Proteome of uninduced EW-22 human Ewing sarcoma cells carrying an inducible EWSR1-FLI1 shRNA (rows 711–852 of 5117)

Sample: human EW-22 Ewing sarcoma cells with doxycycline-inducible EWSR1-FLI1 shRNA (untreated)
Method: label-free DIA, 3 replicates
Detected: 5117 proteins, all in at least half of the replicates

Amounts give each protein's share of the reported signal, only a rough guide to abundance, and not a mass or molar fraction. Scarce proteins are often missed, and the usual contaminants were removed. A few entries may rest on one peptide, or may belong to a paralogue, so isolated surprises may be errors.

gene	protein_name	share (%)
PSMB5	Proteasome subunit beta type-5	0.026
PREP	Prolyl endopeptidase	0.026
PSMD13	26S proteasome non-ATPase regulatory subunit 13	0.026
PLOD3	Multifunctional procollagen lysine hydroxylase and glycosyltransferase LH3	0.026
NDUFS1	NADH-ubiquinone oxidoreductase 75 kDa subunit, mitochondrial	0.026
EIF2A	Eukaryotic translation initiation factor 2A	0.026
HSD17B4	Peroxisomal multifunctional enzyme type 2	0.026
MDN1	Midasin	0.026
PSMB4	Proteasome subunit beta type-4	0.025
NAE1	NEDD8-activating enzyme E1 regulatory subunit	0.025
TRIP6	Thyroid receptor-interacting protein 6	0.025
TNC	Tenascin	0.025
ANXA11	Annexin A11	0.025
SF3A3	Splicing factor 3A subunit 3	0.025
DNAJA2	DnaJ homolog subfamily A member 2	0.025
FDFT1	Squalene synthase	0.025
COL3A1	Collagen alpha-1(III) chain	0.025
MAN2C1	Alpha-mannosidase 2C1	0.025
XPO5	Exportin-5	0.025
TTLL12	Tubulin--tyrosine ligase-like protein 12	0.025
POR	NADPH--cytochrome P450 reductase	0.025
PSAT1	Phosphoserine aminotransferase	0.025
SKP1	S-phase kinase-associated protein 1	0.025
EIF4A2	Eukaryotic initiation factor 4A-II	0.025
BBS9	Protein PTHB1	0.025
ZFYVE19	Abscission/NoCut checkpoint regulator	0.025
DDX23	Probable ATP-dependent RNA helicase DDX23	0.024
CAPN2	Calpain-2 catalytic subunit	0.024
AASS	Alpha-aminoadipic semialdehyde synthase, mitochondrial	0.024
U2SURP	U2 snRNP-associated SURP motif-containing protein	0.024
RPAP3	RNA polymerase II-associated protein 3	0.024
MSH6	DNA mismatch repair protein Msh6	0.024
EDC4	Enhancer of mRNA-decapping protein 4	0.024
ATP6V1A	V-type proton ATPase catalytic subunit A	0.024
VAT1	Synaptic vesicle membrane protein VAT-1 homolog	0.024
FCGRT	IgG receptor FcRn large subunit p51	0.024
RPL34	Large ribosomal subunit protein eL34	0.024
DKC1	H/ACA ribonucleoprotein complex subunit DKC1	0.024
LBR	Delta(14)-sterol reductase LBR	0.024
TXN	Thioredoxin	0.024
PSMD12	26S proteasome non-ATPase regulatory subunit 12	0.024
SLC25A5	ADP/ATP translocase 2	0.024
RAB2A	Ras-related protein Rab-2A	0.024
EIF3F	Eukaryotic translation initiation factor 3 subunit F	0.024
SACS	Sacsin	0.024
LUC7L2	Putative RNA-binding protein Luc7-like 2	0.024
PDCD11	Protein RRP5 homolog	0.023
HNRNPH3	Heterogeneous nuclear ribonucleoprotein H3	0.023
EIF3H	Eukaryotic translation initiation factor 3 subunit H	0.023
PFKM	ATP-dependent 6-phosphofructokinase, muscle type	0.023
CYB5B	Cytochrome b5 type B	0.023
NCBP1	Nuclear cap-binding protein subunit 1	0.023
GSPT1	Eukaryotic peptide chain release factor GTP-binding subunit ERF3A	0.023
UTS2	Urotensin-2	0.023
PLOD1	Procollagen-lysine,2-oxoglutarate 5-dioxygenase 1	0.023
GNAI3	Guanine nucleotide-binding protein G(i) subunit alpha-3	0.023
COL14A1	Collagen alpha-1(XIV) chain	0.023
PITPNB	Phosphatidylinositol transfer protein beta isoform	0.023
TUBA4A	Tubulin alpha-4A chain	0.023
ATP5F1C	ATP synthase F(1) complex subunit gamma, mitochondrial	0.023
RBM3	RNA-binding protein 3	0.023
TARS1	Threonine--tRNA ligase 1, cytoplasmic	0.023
COX4I1	Cytochrome c oxidase subunit 4 isoform 1, mitochondrial	0.023
PKP1	Plakophilin-1	0.023
ITGB1	Integrin beta-1	0.023
CAV1	Caveolin-1	0.023
PSMA3	Proteasome subunit alpha type-3	0.023
SMC1A	Structural maintenance of chromosomes protein 1A	0.023
UGDH	UDP-glucose 6-dehydrogenase	0.023
CDC37	Hsp90 co-chaperone Cdc37	0.023
PYGB	Glycogen phosphorylase, brain form	0.023
RALGPS2	Ras-specific guanine nucleotide-releasing factor RalGPS2	0.023
ASPH	Aspartyl/asparaginyl beta-hydroxylase	0.023
CCAR1	Cell division cycle and apoptosis regulator protein 1	0.023
UBE2N	Ubiquitin-conjugating enzyme E2 N	0.022
CSNK2B	Casein kinase II subunit beta	0.022
PCM1	Pericentriolar material 1 protein	0.022
PTK7	Inactive tyrosine-protein kinase 7	0.022
SNRNP40	U5 small nuclear ribonucleoprotein 40 kDa protein	0.022
NUP205	Nuclear pore complex protein Nup205	0.022
ATL3	Atlastin-3	0.022
MT-CO2	Cytochrome c oxidase subunit 2	0.022
SLC25A6	ADP/ATP translocase 3	0.022
ITPA	Inosine triphosphate pyrophosphatase	0.022
EIF3J	Eukaryotic translation initiation factor 3 subunit J	0.022
AIMP2	Aminoacyl tRNA synthase complex-interacting multifunctional protein 2	0.022
SNRPE	Small nuclear ribonucleoprotein E	0.022
BCLAF1	Bcl-2-associated transcription factor 1	0.022
TPM4	Tropomyosin alpha-4 chain	0.022
IFI16	Gamma-interferon-inducible protein 16	0.022
PFKL	ATP-dependent 6-phosphofructokinase, liver type	0.022
PSMD10	26S proteasome non-ATPase regulatory subunit 10	0.022
HMGB1	High mobility group protein B1	0.022
BPNT1	3'(2'),5'-bisphosphate nucleotidase 1	0.022
PAPSS1	Bifunctional 3'-phosphoadenosine 5'-phosphosulfate synthase 1	0.022
CYCS	Cytochrome c	0.022
CNOT1	CCR4-NOT transcription complex subunit 1	0.022
MKI67	Proliferation marker protein Ki-67	0.022
PMVK	Phosphomevalonate kinase	0.022
UAP1	UDP-N-acetylhexosamine pyrophosphorylase	0.022
COPG1	Coatomer subunit gamma-1	0.022
ATP5PO	ATP synthase peripheral stalk subunit OSCP, mitochondrial	0.022
ME2	NAD-dependent malic enzyme, mitochondrial	0.022
FANCD2	Fanconi anemia group D2 protein	0.022
DHX30	ATP-dependent RNA helicase DHX30	0.022
RAD50	DNA repair protein RAD50	0.022
ATP6V1B2	V-type proton ATPase subunit B, brain isoform	0.022
NSUN2	RNA cytosine C(5)-methyltransferase NSUN2	0.022
PAFAH1B3	Platelet-activating factor acetylhydrolase IB subunit alpha1	0.022
RCN2	Reticulocalbin-2	0.022
AP2M1	AP-2 complex subunit mu	0.021
NFASC	Neurofascin	0.021
BAG6	Large proline-rich protein BAG6	0.021
OGA	Protein O-GlcNAcase	0.021
BAZ1B	Tyrosine-protein kinase BAZ1B	0.021
ETFA	Electron transfer flavoprotein subunit alpha, mitochondrial	0.021
RTCB	RNA-splicing ligase RtcB homolog	0.021
PRRC2C	Protein PRRC2C	0.021
ACTR1A	Alpha-centractin	0.021
TRIP12	E3 ubiquitin-protein ligase TRIP12	0.021
NME1	Nucleoside diphosphate kinase A	0.021
SRP14	Signal recognition particle 14 kDa protein	0.021
RO60	RNA-binding protein RO60	0.021
RALY	RNA-binding protein Raly	0.021
TXNDC5	Thioredoxin domain-containing protein 5	0.021
DCTN1	Dynactin subunit 1	0.021
H3C15	Histone H3.2	0.021
TPP2	Tripeptidyl-peptidase 2	0.021
ARSA	Arylsulfatase A	0.021
CRKL	Crk-like protein	0.021
SUGT1	Protein SGT1 homolog	0.021
APRT	Adenine phosphoribosyltransferase	0.021
CTNND1	Catenin delta-1	0.021
EIF4G3	Eukaryotic translation initiation factor 4 gamma 3	0.021
GINS1	DNA replication complex GINS protein PSF1	0.021
SAMD9	Sterile alpha motif domain-containing protein 9	0.021
CPSF1	Cleavage and polyadenylation specificity factor subunit 1	0.021
PSMD6	26S proteasome non-ATPase regulatory subunit 6	0.021
INTS15	Integrator complex subunit 15	0.02
TSN	Translin	0.02
PELP1	Proline-, glutamic acid- and leucine-rich protein 1	0.02
ETFB	Electron transfer flavoprotein subunit beta	0.02